**SCFD1, Sec1 family domain containing 1, Chlorocebus sabaeus**

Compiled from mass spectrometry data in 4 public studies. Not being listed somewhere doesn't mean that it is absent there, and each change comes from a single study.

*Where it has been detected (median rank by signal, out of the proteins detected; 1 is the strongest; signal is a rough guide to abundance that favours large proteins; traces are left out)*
- Vero E6 cells (Chlorocebus sabaeus with Severe acute respiratory syndrome coronavirus 2) — rank 1300 of 4400 (3 studies, 820 to 2200)
- COS-7 cells — rank 2000 of 7900 (1 study)
- Vero E6 cells — rank 1700 of 5100 (2 studies, 900 to 2500)